**Cavia porcellus RALA (Uncharacterized protein) [A0A286XQZ6]**

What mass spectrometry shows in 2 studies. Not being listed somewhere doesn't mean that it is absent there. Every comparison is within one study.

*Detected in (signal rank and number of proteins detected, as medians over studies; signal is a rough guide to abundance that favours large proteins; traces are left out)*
* retina: no. 1400 of 6600 (1 study)
* cochlea: no. 680 of 1300 (1 study)
* sclera: no. 2600 of 6100 (1 study)
* choroid: no. 3900 of 6700 (1 study)